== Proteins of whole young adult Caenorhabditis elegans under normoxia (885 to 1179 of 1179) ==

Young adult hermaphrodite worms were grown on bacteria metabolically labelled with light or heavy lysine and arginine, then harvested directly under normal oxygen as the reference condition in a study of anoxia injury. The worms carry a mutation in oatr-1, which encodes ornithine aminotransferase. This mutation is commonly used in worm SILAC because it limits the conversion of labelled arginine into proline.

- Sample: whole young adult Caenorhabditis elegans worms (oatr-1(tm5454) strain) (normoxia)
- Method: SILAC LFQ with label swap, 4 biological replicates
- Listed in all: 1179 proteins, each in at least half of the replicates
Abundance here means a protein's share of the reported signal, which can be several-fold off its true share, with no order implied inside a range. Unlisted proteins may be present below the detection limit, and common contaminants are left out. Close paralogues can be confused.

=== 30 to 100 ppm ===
Gene	Protein id	Name
aagr-2	Q21750	P-type domain-containing protein
abcf-1	Q19554	ABC transporter domain-containing protein
acly-2	P90731	ATP-citrate synthase
alh-13	P54889	Probable delta-1-pyrroline-5-carboxylate synthase
alh-7	O02266	Succinate-semialdehyde dehydrogenase, mitochondrial
apy-1	Q19202	Apyrase apy-1
arp-1	Q9NA98	Actin
arx-1	Q9N4I0	Actin-related protein 3
asns-2	Q21463	Asparagine synthetase
asp-13	Q22972	Peptidase A1 domain-containing protein
atln-1	Q9BMU4	GB1/RHD3-type G domain-containing protein
B0395.3	Q17499	Choline/carnitine acyltransferase domain-containing protein
C01B10.3	Q17543	Endonuclease/exonuclease/phosphatase family protein
C14C10.5	N1NTN5	Proteasome activator complex subunit 4
C16A3.5	Q18036	NADH dehydrogenase [ubiquinone] 1 beta subcomplex subunit 9
C17B7.2	A5HU97	UPF0376 protein C17B7.2
C34C12.8	Q18421	GrpE protein homolog, mitochondrial
cas-1	H2L023	Adenylyl cyclase-associated protein
cbs-1	G5EFH8	Cystathionine beta-synthase cbs-1
cdd-2	Q20628	Cytidine deaminase
cdr-2	G5ECX9	CaDmium Responsive
CELE_E04F6.8	Q19063	Cuticle protein
CELE_F08F8.7	Q95ZW2	Ribulose-phosphate 3-epimerase
CELE_F10E7.5	Q19302	Ribosome assembly factor mrt4
CELE_F17A9.4	O16214	NADH:flavin oxidoreductase/NADH oxidase N-terminal domain-containing protein
CELE_F20D6.11	Q19655	Rieske domain-containing protein
CELE_M02H5.8	A0A0K3AVS5	30S ribosomal protein S15
CELE_T04A8.7	Q22137	1,4-alpha-glucan branching enzyme
CELE_T12D8.10	Q69ZI6	BolA family protein
CELE_T28D6.6	G5EGL2	Developmentally-regulated GTP-binding protein 1
CELE_Y43F8B.1	D9PTN8	MIF4G domain-containing protein
CELE_Y57G11B.5	O18224	DUF19 domain-containing protein
CELE_ZK1058.9	C9IY22	Uncharacterized protein
CELE_ZK1307.8	G5EC87	Glucosidase 2 subunit beta
cisd-1	Q5FC71	Iron-binding zinc finger CDGSH type domain-containing protein
cope-1	O62246	Coatomer subunit epsilon
decr-1.1	Q93761	Uncharacterized oxidoreductase F53C11.3
dhs-14	Q9N5G3	DeHydrogenases, Short chain
dhs-6	Q09979	Hydroxysteroid dehydrogenase-like protein 2
dif-1	Q27257	Protein dif-1
djr-1.1	P90994	Glutathione-independent glyoxalase DJR-1.1
dpf-4	Q19086	Peptidase S9 prolyl oligopeptidase catalytic domain-containing protein
dut-1	G5EET2	dUTP diphosphatase
ech-4	Q09603	Delta(3),Delta(2)-enoyl-CoA isomerase
eif-3.C	O02328	Eukaryotic translation initiation factor 3 subunit C
emg-1	Q9XX15	Ribosomal RNA small subunit methyltransferase nep-1
ent-1	F5GU99	Equilibrative nucleoside transporter 3
F54A3.5	Q9N4K0	MICOS complex subunit Mic10
fat-6	G5EGN2	Delta(9)-fatty-acid desaturase fat-6
fat-7	G5EGH6	Delta(9)-fatty-acid desaturase fat-7
gcsh-2	Q20634	Glycine cleavage system H protein
gly-8	O45293	Probable N-acetylgalactosaminyltransferase 8
goa-1	P51875	Guanine nucleotide-binding protein G(o) subunit alpha
gpb-1	P17343	Guanine nucleotide-binding protein subunit beta-1
gpdh-3	P90795	Probable glycerol-3-phosphate dehydrogenase, mitochondrial
gst-42	Q18938	Probable maleylacetoacetate isomerase
gst-5	Q09596	Probable glutathione S-transferase 5
haao-1	Q19341	3-hydroxyanthranilate 3,4-dioxygenase
hpo-19	O16521	NADH-cytochrome b5 reductase
iffb-1	G5EGT7	Eukaryotic translation initiation factor 5B
imp-2	P49049	Intramembrane protease 2
K02F3.2	Q21153	Probable calcium-binding mitochondrial carrier K02F3.2
K12H4.7	P34528	Putative serine protease K12H4.7
let-2	P17140	Collagen alpha-2(IV) chain
let-716	Q18038	rRNA biogenesis protein RRP5
let-721	Q11190	Electron transfer flavoprotein-ubiquinone oxidoreductase, mitochondrial
lin-53	P90916	Probable histone-binding protein lin-53
lsm-8	Q95XD4	U6 snRNA-associated Sm-like protein LSm8
maph-1.2	A9UJN7	Microtubule-associated protein futsch
mboa-6	O01925	Lysophospholipid acyltransferase 5
mce-1	G5EEG4	Methylmalonyl-CoA epimerase, mitochondrial
mrps-2	O17004	Small ribosomal subunit protein uS2m
ndua-2	Q9XWG2	NADH dehydrogenase [ubiquinone] 1 alpha subcomplex subunit 2
ndub-3	Q18095	NADH dehydrogenase [ubiquinone] 1 beta subcomplex subunit 3
nduc-2	Q9BL33	NADH dehydrogenase [ubiquinone] 1 subunit C2
nid-1	C7FZU4	Nidogen
nifk-1	Q22135	RRM domain-containing protein
O61217	O61217	Purine nucleoside phosphorylase
oig-2	Q9XWM1	Ig-like domain-containing protein
ost-1	P34714	SPARC
pgm-3	Q19680	Phosphoacetylglucosamine mutase
ppm-2	P49596	Probable protein phosphatase 2C T23F11.1
prdx-6	Q8MXT1	Thioredoxin domain-containing protein
pud-4	M1ZJ62	Up-regulated in Daf-2 domain-containing protein
puf-12	Q09622	Pumilio domain-containing protein 12
pyk-2	D3YT37	Pyruvate kinase
rars-1	Q19825	Probable arginine--tRNA ligase, cytoplasmic
rnp-4	Q21832	RNA-binding protein rnp-4
rrsr-1	Q9XVT0	Ribosome biogenesis regulatory protein homolog
sdha-2	O44954	Succinate dehydrogenase [ubiquinone] flavoprotein subunit, mitochondrial
sec-24.1	Q19371	Protein transport protein Sec24C
slc-25a10	G5EE96	Mitochondrial dicarboxylate carrier
spc-1	G4S034	Spectrin alpha chain
spig-15	O17685	Acyl carrier protein
spt-16	Q9N5R9	FACT complex subunit spt-16
srlf-34	Q23683	SXP/RAL-2 family protein Ani s 5-like cation-binding domain-containing protein
srp-7	A9Z1L1	Serpin domain-containing protein
T03F6.3	Q9XVJ2	Glucosamine-6-phosphate deaminase
T20B12.7	P41847	Anamorsin homolog
tag-225	Q21265	Putative metalloproteinase inhibitor tag-225
tbca-1	Q95XR1	Tubulin-specific chaperone A
tni-4	O44572	Troponin I 4
tnt-4	K8ERV5	Troponin T, skeletal muscle
ttr-24	Q9XXR4	TransThyretin-Related family domain
ttr-35	Q19694	Transthyretin-like family protein
ttr-46	Q22285	Transthyretin-like protein 46
txdc-17	Q9BL27	Thioredoxin domain-containing protein 17
txl-1	G5EES9	Thioredoxin-like protein
ubql-1	G5EFF7	Ubiquilin
ucr-11	Q8MXI1	Cytochrome b-c1 complex subunit 10
ufm-1	P34661	Ubiquitin-fold modifier 1
unc-116	P34540	Kinesin heavy chain
unc-44	Q17490	AO66 ankyrin
vha-19	Q9TYW1	V-type proton ATPase subunit S1
vpr-1	O44782	Major sperm protein
vps-13a	Q8T3D2	Vacuolar protein sorting-associated protein 13
wdr-4	Q23232	tRNA (guanine-N(7)-)-methyltransferase non-catalytic subunit
xpo-2	Q965V4	Exportin-2
Y45F10C.4	O45944	UPF0375 protein Y45F10C.4
ZK632.9	P34654	Uncharacterized protein ZK632.9
ZK686.3	P34669	Probable dolichyl-diphosphooligosaccharide--protein glycosyltransferase subunit 3

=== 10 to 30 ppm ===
Gene name	Accession	Protein
acdh-11	Q9XWZ2	Acyl-CoA dehydrogenase family member 11
agl-1	O62334	Glycogen debranching enzyme
arx-7	O61861	Actin-related protein 2/3 complex subunit 5
asna-1	P30632	ATPase asna-1
B0511.6	O61815	ATP-dependent RNA helicase
C01G10.9	Q93169	Methylthioribose-1-phosphate isomerase
C02B10.4	O44444	RRM domain-containing protein
C10C5.3	Q17898	Aminoacylase-1
C14B9.2	P34329	Probable protein disulfide-isomerase A4
C43E11.9	P91154	60S ribosome subunit biogenesis protein NIP7 homolog
cah-4	Q8WQD8	Alpha-carbonic anhydrase domain-containing protein
cap-1	P34685	F-actin-capping protein subunit alpha
cbl-1	O02215	plant cystathionine gamma-synthase
cdc-37	O02108	Probable Hsp90 co-chaperone cdc37
cdr-4	G5EDZ7	CaDmium Responsive
cdr-6	G5EET3	CaDmium Responsive
CELE_E04F6.9	Q19064	Periplasmic protein
CELE_F08F3.4	Q22945	L-threonine 3-dehydrogenase, mitochondrial
CELE_F40G9.17	C0Z1Y9	26S proteasome non-ATPase regulatory subunit 10
CELE_F45F2.9	E1B6Q7	5'-deoxynucleotidase HDDC2
CELE_F55H12.4	P90889	DB domain-containing protein
CELE_F56A8.3	Q95ZS5	Disease resistance R13L4/SHOC-2-like LRR domain-containing protein
CELE_K04C2.2	Q21210	DNA polymerase V
CELE_T02D1.8	G5ECA7	DUF4440 domain-containing protein
CELE_T12B3.3	Q9UAW8	GP-PDE domain-containing protein
CELE_T24H7.2	Q22758	Hypoxia up-regulated protein 1
CELE_T25B9.1	Q22768	Aminotransferase class I/classII large domain-containing protein
CELE_W04C9.2	Q9TZE0	MICOS complex subunit MIC13
CELE_Y18D10A.11	Q9XW20	Dynein regulatory complex subunit 4
CELE_Y38E10A.22	H2KMK6	Armadillo-type protein
CELE_Y54H5A.2	Q9BL64	Protein HGH1 homolog
CELE_Y71G12B.10	Q95XN1	hydroxymethylglutaryl-CoA lyase
CELE_ZC373.2	Q23258	Secreted protein
cnx-1	P34652	Calnexin
col-106	Q8MXT6	Nematode cuticle collagen N-terminal domain-containing protein
cor-1	Q21624	Coronin-like protein cor-1
cpt-2	G5ECS9	Calponin-homology (CH) domain-containing protein
csn-3	Q9N425	COP9 signalosome complex subunit 3
cyp-25a2	Q27476	Cytochrome P450
dao-3	Q21285	C-1-tetrahydrofolate synthase, cytoplasmic
deb-1	P19826	Vinculin
dhc-1	Q19020	Dynein heavy chain, cytoplasmic
dnc-2	Q09248	Probable dynactin subunit 2
dnj-13	Q20774	DnaJ homolog subfamily B member 13
dnj-19	O16303	DNaJ domain (Prokaryotic heat shock protein)
eel-1	Q9GUP2	HECT-type E3 ubiquitin transferase
egl-30	Q8T3G5	Guanine nucleotide-binding protein subunit alpha
eif-1	Q967F1	SUI1 domain-containing protein
eif-3.G	Q19706	Eukaryotic translation initiation factor 3 subunit G
F13E6.1	P55326	Uncharacterized protein F13E6.1
F27D4.4	Q93618	Zinc finger CCCH domain-containing protein 15 homolog
F36G3.2	Q09318	Uncharacterized protein F36G3.2
F54D5.7	Q20772	Probable glutaryl-CoA dehydrogenase, mitochondrial
fbxa-72	A0A0K3AVH4	DUF38 domain-containing protein
fkb-3	O16309	Peptidyl-prolyl cis-trans isomerase
fnta-1	O44501	Protein farnesyltransferase/geranylgeranyltransferase type-1 subunit alpha
fntb-1	Q19752	Protein farnesyltransferase subunit beta
gcs-1	Q20117	Glutamate--cysteine ligase
ges-1	Q04457	Gut esterase 1
gfat-1	Q95QM8	glutamine--fructose-6-phosphate transaminase (isomerizing)
glb-1	P30627	Globin-like protein
glrx-3	H2KZJ5	Glutaredoxin 3
gmps-1	Q09580	Probable GMP synthase [glutamine-hydrolyzing]
gss-1	Q21549	Glutathione synthetase
gst-4	Q21355	Glutathione S-transferase 4
gsto-1	P34345	Glutathione transferase omega-1
hil-5	O01833	Histone H1.5
hmg-11	G5EEL9	HMG
hrg-7	Q18020	Aspartic protease 10
hxk-2	Q9XU15	Phosphotransferase
ifg-1	B5BM23	MIF4G domain-containing protein
ile-1	G5EDE8	ERGIC-53-like protein
K11H3.3	P34519	Putative tricarboxylate transport protein, mitochondrial
K12H4.3	P34524	Ribosome biogenesis protein BRX1 homolog
ketn-1	V6CLP5	Kettin homolog
lbp-7	O02323	Fatty acid-binding protein homolog 7
let-268	Q20679	Multifunctional procollagen lysine hydroxylase and glycosyltransferase
ltah-1.1	G5EFT4	Aminopeptidase ltah-1.1
manf-1	Q9N3B0	Mesencephalic astrocyte-derived neurotrophic factor homolog
mca-3	Q95XP6	Calcium-transporting ATPase
metl-1	Q23126	tRNA (guanine-N(7)-)-methyltransferase
misc-1	P90992	Mitochondrial 2-oxoglutarate/malate carrier protein
mpc-1	Q21828	Probable mitochondrial pyruvate carrier 1
mpc-2	O01578	Probable mitochondrial pyruvate carrier 2
mppb-1	Q23295	Mitochondrial-processing peptidase subunit beta
mrps-10	Q9XWV5	Small ribosomal subunit protein uS10m
mrps-16	Q10129	Small ribosomal subunit protein bS16m
ned-8	Q93725	Ubiquitin-like protein NEDD8
nep-17	B6VQ96	Peptidase_M13_N domain-containing protein
nex-3	Q27473	Annexin
nft-1	O76463	Nitrilase and fragile histidine triad fusion protein NitFhit
nkat-3	Q5FC69	Kynurenine--oxoglutarate transaminase
npp-12	P91495	BIG2 domain-containing protein
npp-9	Q21021	Nuclear Pore complex Protein
nsf-1	Q94392	Vesicle-fusing ATPase
nuo-3	O18236	NADH dehydrogenase [ubiquinone] 1 alpha subcomplex subunit 6
pfkb-1.1	Q95Y85	6-phosphofructo-2-kinase domain-containing protein
pho-14	O17373	Histidine acid phosphatase
phy-2	Q20065	Prolyl 4-hydroxylase subunit alpha-2
plst-1	U4PBU8	Calponin-homology (CH) domain-containing protein
pod-1	G5EDS2	Coronin-7
pqn-52	G5EER0	DUF1080 domain-containing protein
prg-1	P90786	Piwi-like protein
pwp-1	Q9NAQ2	WD_REPEATS_REGION domain-containing protein
R102.4	Q21890	Uncharacterized protein R102.4
rab-7	Q23146	Ras-related protein Rab-7a
rfl-1	Q19360	NEDD8-activating enzyme E1 catalytic subunit
rml-4	Q17556	dTDP-D-glucose 4,6-dehydratase
rml-5	Q95XM5	NAD(P)-binding domain-containing protein
rnr-2	P42170	Ribonucleoside-diphosphate reductase small chain
rpn-10	O61742	26S proteasome non-ATPase regulatory subunit 4
sftb-1	G5EEQ8	Splicing factor 3B subunit 1 domain-containing protein
spds-1	G5EFG3	PABS domain-containing protein
srdh-1	Q21080	L-serine deaminase
ssp-10/ssp-19	Q21289	Sperm-specific class P protein 10
T22D1.3	Q9GZH3	Inosine-5'-monophosphate dehydrogenase
tdo-2	Q09474	Tryptophan 2,3-dioxygenase
tomm-40	Q18090	Mitochondrial import receptor subunit TOM40 homolog
trx-4	Q9TXY8	Thioredoxin
try-14	Q9GPA1	Peptidase S1 domain-containing protein
ttr-17	Q9XWL1	Transthyretin-like family protein
ttr-31	Q93805	Transthyretin-like family protein
ttr-44	E3W741	Transthyretin-like family protein
ttr-47	O61977	Transthyretin-like family protein
ubh-4	Q09444	Ubiquitin carboxyl-terminal hydrolase ubh-4
ugt-41	O16922	glucuronosyltransferase
ugt-62	Q21603	UDP-glucuronosyltransferase
unc-70	G5EG85	Spectrin beta chain
vha-2	P34546	V-type proton ATPase 16 kDa proteolipid subunit 2/3
vha-5	G5EEK9	V-type proton ATPase 116 kDa subunit a 2
vps-4	Q9BL83	vesicle-fusing ATPase
Y50D4B.3	A0A0K3ASH9	PAW domain-containing protein Y50D4B.3

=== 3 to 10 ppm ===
Gene	Accession	Description
abcf-3	Q20306	ABC transporter domain-containing protein
asp-14	Q94271	Peptidase A1 domain-containing protein
CELE_F52E1.14	Q2PJ97	ZP domain-containing protein
CELE_Y32F6A.5	G5EDP0	Retinoid-inducible serine carboxypeptidase
CELE_Y7A5A.1	Q9XVZ2	Delta(24)-sterol reductase
ddx-15	Q20875	Pre-mRNA-splicing factor ATP-dependent RNA helicase ddx-15
emb-4	Q9U1Q7	Intron-binding protein aquarius
fce-1	Q9XVE5	CAAX prenyl protease 1 homolog
fkb-4	Q23338	Peptidyl-prolyl cis-trans isomerase
hmg-12	G5EDQ2	High mobility group protein hmg-12
hpo-29	Q8WTL6	N-alpha-acetyltransferase 16, NatA auxiliary subunit
hpo-8	O17040	Very-long-chain (3R)-3-hydroxyacyl-CoA dehydratase hpo-8
hxk-3	Q9N4A5	Phosphotransferase
let-630	Q9N584	Small ribosomal subunit protein mS39
lpd-7	Q95Y89	Pescadillo homolog
lpd-9	D5MCR9	LiPid Depleted
mcm-4	Q95XQ8	DNA replication licensing factor mcm-4
mon-2	Q19338	Monensin-resistant homolog 2
mpst-3	Q9XTW9	Sulfurtransferase
mrpl-19	Q95Y83	Large ribosomal subunit protein bL19m
mrpl-37	O18199	Large ribosomal subunit protein mL37
mtx-2	P34599	Metaxin-2 homolog
ndua-13	O44955	NADH dehydrogenase [ubiquinone] 1 alpha subcomplex subunit 13
npl-4.1/npl-4.2	H2KYU6	Nuclear protein localization protein 4 homolog 1
nprt-1	Q95XX1	Nicotinate phosphoribosyltransferase
nsph-3.1	Q9XW38	Nematode Specific Peptide family
ostd-1	P91390	Dolichyl-diphosphooligosaccharide--protein glycosyltransferase subunit 2
prp-8	P34369	Pre-mRNA-splicing factor 8 homolog
rpb-2	Q10578	DNA-directed RNA polymerase II subunit RPB2
rpn-13	Q09289	Proteasomal ubiquitin receptor ADRM1 homolog
spg-7	Q9N3T5	AFG3-like protein spg-7
spig-9	Q20724	Minor capsid protein
spl-1	Q9Y194	Sphingosine-1-phosphate lyase
srpa-72	P91240	Signal recognition particle subunit SRP72
sur-6	G5EDR3	Serine/threonine-protein phosphatase 2A regulatory subunit sur-6
T20B12.3	P41843	Uncharacterized protein T20B12.3
tag-335	A3QMC8	Mannose-1-phosphate guanylyltransferase catalytic subunit beta
toe-1	Q23495	HEAT repeat-containing protein 1 homolog
top-2	Q23670	DNA topoisomerase 2 top-2

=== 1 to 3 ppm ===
Gene or accession	Accession	Name
dyci-1	O45087	WD_REPEATS_REGION domain-containing protein
F5GU60	F5GU60	
math-33	G3MU81	Ubiquitin carboxyl-terminal hydrolase